== SM 38:1;O2 ==

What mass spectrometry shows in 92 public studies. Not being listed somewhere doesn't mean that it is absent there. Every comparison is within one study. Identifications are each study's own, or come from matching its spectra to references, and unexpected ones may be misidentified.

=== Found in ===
* blood plasma (Homo sapiens) | 11 studies
* blood plasma (Mus musculus) | 8 studies
* liver (Mus musculus) | 6 studies
* blood serum (Homo sapiens) | 4 studies
* heart (Mus musculus) | 3 studies
* cerebral cortex (Mus musculus) | 3 studies
* blood plasma (Rattus norvegicus) | 3 studies
* subcutaneous adipose tissue (Homo sapiens) | 2 studies
* visceral adipose tissue (Homo sapiens) | 2 studies
* left ventricle (Homo sapiens) | 2 studies
* MIA PaCa-2 cells (Homo sapiens) | 2 studies
* brain (Mus musculus) | 2 studies
* ear skin (Mus musculus) | 2 studies
* peritoneal macrophages (Mus musculus) | 2 studies
* bone marrow-derived macrophages (Mus musculus) | 2 studies
* basal ganglia (Mus musculus) | 2 studies
* cerebellum (Mus musculus) | 2 studies
* hippocampus (Mus musculus) | 2 studies
* hypothalamus (Mus musculus) | 2 studies
* medulla (Mus musculus) | 2 studies
* midbrain (Mus musculus) | 2 studies
* olfactory bulb (Mus musculus) | 2 studies
* pons (Mus musculus) | 2 studies
* thalamus (Mus musculus) | 2 studies
* bulb (Allium sativum) | 1 study
* blood plasma (Bos taurus) | 1 study
* uterine flush (Bos taurus) | 1 study
* follicular fluid (Bos taurus) | 1 study
* duodenum (Canis lupus familiaris) | 1 study
* ileum (Canis lupus familiaris) | 1 study
* colon (Canis lupus familiaris) | 1 study
* rectum (Canis lupus familiaris) | 1 study
* 17CM98 cells (Canis lupus familiaris) | 1 study
* Abram cells (Canis lupus familiaris) | 1 study
* Angus cells (Canis lupus familiaris) | 1 study
* Bliley cells (Canis lupus familiaris) | 1 study
* C2 cells (Canis lupus familiaris) | 1 study
* CML10C2 cells (Canis lupus familiaris) | 1 study
* CML6M cells (Canis lupus familiaris) | 1 study
* CMT12 cells (Canis lupus familiaris) | 1 study
* CMT27 cells (Canis lupus familiaris) | 1 study
* CTAC cells (Canis lupus familiaris) | 1 study
* Cindy-HSA cells (Canis lupus familiaris) | 1 study
* D17 cells (Canis lupus familiaris) | 1 study
* DH82 cells (Canis lupus familiaris) | 1 study
* Den-HSA cells (Canis lupus familiaris) | 1 study
* Gracie cells (Canis lupus familiaris) | 1 study
* HMPOS cells (Canis lupus familiaris) | 1 study
* Jones cells (Canis lupus familiaris) | 1 study
* Kinsey cells (Canis lupus familiaris) | 1 study
* McKinley cells (Canis lupus familiaris) | 1 study
* Moresco cells (Canis lupus familiaris) | 1 study
* Nike cells (Canis lupus familiaris) | 1 study
* OS24 cells (Canis lupus familiaris) | 1 study
* OSA8 cells (Canis lupus familiaris) | 1 study
* PARKS cells (Canis lupus familiaris) | 1 study
* SB cells (Canis lupus familiaris) | 1 study
* STSA-1 cells (Canis lupus familiaris) | 1 study
* Tyler1 cells (Canis lupus familiaris) | 1 study
* Yamane cells (Canis lupus familiaris) | 1 study
* skeletal muscle (Danio rerio) | 1 study
* whole body (Haemonchus contortus) | 1 study
* MDA-MB-468 cells (Homo sapiens) | 1 study
* SKOV3IP1 cells (Homo sapiens) | 1 study
* adipocytes (Homo sapiens) | 1 study
* urine (Homo sapiens) | 1 study
* kidney (Homo sapiens) | 1 study
* bronchoalveolar lavage fluid (Homo sapiens) | 1 study
* K562 cells (Homo sapiens) | 1 study
* tongue (Homo sapiens) | 1 study
* jejunum lumen (Homo sapiens) | 1 study
* liver (Homo sapiens) | 1 study
* 22Rv1 cells (Homo sapiens) | 1 study
* BE(2) cells (Homo sapiens) | 1 study
* CHLA-122 cells (Homo sapiens) | 1 study
* CHLA-15 cells (Homo sapiens) | 1 study
* HCT116 cells (Homo sapiens) | 1 study
* feces (Homo sapiens) | 1 study
* stool (Homo sapiens) | 1 study
* superior frontal grey matter (Homo sapiens) | 1 study
* superior frontal white matter (Homo sapiens) | 1 study
* superior parietal grey matter (Homo sapiens) | 1 study
* superior parietal white matter (Homo sapiens) | 1 study
* thyroid (Homo sapiens) | 1 study
* HCT116 spheroids (Homo sapiens) | 1 study
* HT-29 spheroids (Homo sapiens) | 1 study
* aortic valve (Homo sapiens) | 1 study
* PANC-1 cells (Homo sapiens) | 1 study
* frontal cortex (Homo sapiens) | 1 study
* blood (Homo sapiens) | 1 study
* vitreous humor (Homo sapiens) | 1 study
* RCC4 cells (Homo sapiens) | 1 study
* HT-1080 cells (Homo sapiens) | 1 study
* white adipose tissue (Homo sapiens) | 1 study
* A549 cells (Homo sapiens) | 1 study
* juvenile whole animal (Metacarcinus magister) | 1 study
* brown adipose tissue (Mus musculus) | 1 study
* eye (Mus musculus) | 1 study
* kidney (Mus musculus) | 1 study
* skeletal muscle (Mus musculus) | 1 study
* small intestine (Mus musculus) | 1 study
* testis (Mus musculus) | 1 study
* white adipose tissue (Mus musculus) | 1 study
* proximal small intestine (Mus musculus) | 1 study
* distal small intestine (Mus musculus) | 1 study
* gastric antrum (Mus musculus) | 1 study
* gastric corpus (Mus musculus) | 1 study
* cecal contents (Mus musculus) | 1 study
* retina (Mus musculus) | 1 study
* lung airways (Mus musculus) | 1 study
* blood serum (Mus musculus) | 1 study
* blood serum (Mus musculus with Toxoplasma gondii) | 1 study
* lung (Mus musculus) | 1 study
* heart ventricle (Mus musculus) | 1 study
* liver tumor (Mus musculus) | 1 study
* CD8+ T cells (Mus musculus) | 1 study
* mPDAC1 cells (Mus musculus) | 1 study
* pancreatic cancer cells (Mus musculus) | 1 study
* feces (Mus musculus) | 1 study
* cultured cells (Mycoplasma mycoides) | 1 study
* leaf (Ocimum basilicum) | 1 study
* blood serum (Rattus norvegicus) | 1 study
* hippocampus (Rattus norvegicus) | 1 study
* cortex (Rattus norvegicus) | 1 study
* hypothalamus (Rattus norvegicus) | 1 study
* gastrocnemius muscle (Rattus norvegicus) | 1 study
* skeletal muscle (vastus lateralis) (Rattus norvegicus) | 1 study
* heart (Rattus norvegicus) | 1 study
* kidney (Rattus norvegicus) | 1 study
* adrenal gland (Rattus norvegicus) | 1 study
* colon (Rattus norvegicus) | 1 study
* spleen (Rattus norvegicus) | 1 study
* ovary (Rattus norvegicus) | 1 study
* lung (Rattus norvegicus) | 1 study
* small intestine (Rattus norvegicus) | 1 study
* liver (Rattus norvegicus) | 1 study
* brown adipose tissue (Rattus norvegicus) | 1 study
* white adipose tissue (Rattus norvegicus) | 1 study
* vena cava (Rattus norvegicus) | 1 study

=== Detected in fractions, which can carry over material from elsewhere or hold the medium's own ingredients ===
* blood plasma, HDL (Homo sapiens) | 1 study
* skeletal muscle, mitochondria (Homo sapiens) | 1 study
* frontal cortex, extracellular vesicles (Homo sapiens) | 1 study
* gastric antrum, isolated glands (Mus musculus) | 1 study
* gastric corpus, isolated glands (Mus musculus) | 1 study
* endothelial cells, extracellular vesicles (Mus musculus) | 1 study
* skeletal muscle, mitochondria (Mus musculus) | 1 study
* kidney cortex, mitochondria (Rattus norvegicus) | 1 study

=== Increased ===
* tricuspid aortic valve tissue from female patients with fibro-calcific aortic valve disease; fibrotic vs mildly diseased section: 2.1× (n=6)
* tricuspid aortic valve tissue from female patients with fibro-calcific aortic valve disease; calcific vs mildly diseased section: 2.1× (n=6)
* blood plasma of B16F10 melanoma-bearing C57BL/6 mice; SCD inhibitor CAY10566 vs vehicle, both on low oleic acid diet: 2.6× (n=6)
* blood plasma of rats fed a high-fat diet vs blood plasma of rats fed a low-fat control diet; high-fat diet vs low-fat control diet, before meal: 2× (n=10)
* blood plasma of 26-week-old male mice; alkylglycerol diet vs standard chow, in dilated cardiomyopathy: 2.2× (n=8)
* serum of adult male and female Sprague-Dawley rats; repeated closed-head impacts vs sham, 4 h after: 1.5× (n=11)
* serum of adult mice; whole-body Gclc knockout vs wild type, both tamoxifen-treated: 1.7× (n=4)
* activated OT-I CD8+ T cells from mice expanded in culture; phosphoethanolamine (1 day) vs control medium: 2.6× (n=5)
* activated OT-I CD8+ T cells from mice expanded in culture; phosphoethanolamine (3 days) vs control medium: 3.2× (n=5)
* activated OT-I CD8+ T cells from mice expanded in culture; phosphoethanolamine (5 days) vs control medium: 3.6× (n=5)
* cecal content of cefoperazone-treated adult C57BL/6 mice; 30 h after C. difficile challenge vs before challenge: 2.7× (n=7)
* human HCT 116 colon carcinoma cells; outer layer of 3D spheroid vs 2D monolayer: 3× (n=4)
* spent culture medium of human Huh7 cells grown in delipidated medium; stearate vs ethanol vehicle: 2.6× (n=3)
* liver of Ldlr-/- mice fed a high-fat diet; myriocin vs no myriocin, both on trans unsaturated high-fat diet: 1.7× (n=9)
* KrasG12D; Trp53-null mouse pancreatic ductal adenocarcinoma cells (mPDAC1) cultured in TIFM supplemented with 1.149 mM arginine vs KrasG12D; Trp53-null mouse pancreatic ductal adenocarcinoma cells (mPDAC1) cultured in TIFM; arginine supplementation (1.149 mM) vs none, in TIFM with lipid-replete serum: 1.8× (n=3)

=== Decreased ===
* plasma of Ldlr-/- mice fed a 60% high-fat diet for 16 weeks; myriocin vs no myriocin, both on cis-unsaturated high-fat diet: 1.9× (n=5)
* plasma of Ldlr-/- mice fed a 60% high-fat diet for 16 weeks; myriocin vs no myriocin, both on trans-unsaturated high-fat diet: 2× (n=5)
* hearts of mice; R92W-TnT mutant vs control: 1.5× (n=8)
* liver of 8-10 week old male C57BL/6J mice; Fads2 knockout vs wild type: 1.6× (n=3)
* microdissected lung airways of adult female BALB/c mice; house dust mite sensitization vs saline, filtered air: 1.9× (n=8)
* microdissected lung airways of adult male BALB/c mice; house dust mite sensitization vs saline, filtered air: 1.7× (n=8)

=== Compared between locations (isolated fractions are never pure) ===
* Mus musculus; bone marrow-derived macrophages vs resident peritoneal macrophages: 3.7× higher (n=6)
* Mus musculus; cerebellum vs cerebral cortex, both 16 weeks old: 1.6× higher (n=16)